Title: Presequence protease, mitochondrial (pitrm1) in Danio rerio [Q7ZVZ6]

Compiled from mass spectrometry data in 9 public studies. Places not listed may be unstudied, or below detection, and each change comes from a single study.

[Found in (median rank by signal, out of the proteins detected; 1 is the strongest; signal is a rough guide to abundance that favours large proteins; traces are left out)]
- sperm: #390 of 4700 (1 study)
- retina: #270 of 1300 (1 study)
- ventricle: #850 of 5000 (1 study)
- atrium: #1100 of 5300 (1 study)
- heart: #600 of 1200 (1 study)
- PAC2 cells: #1400 of 6400 (1 study)
- larval trunk: #1500 of 5700 (1 study)
- liver: #1500 of 5200 (1 study)
- larva: #1700 of 6000 (1 study)
- embryo: #2000 of 7700 (1 study)

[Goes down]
- day 28 (late stationary phase) vs day 4 (early exponential phase), in zebrafish PAC2 embryonic cell line cultured cells: 1.6× (n=3)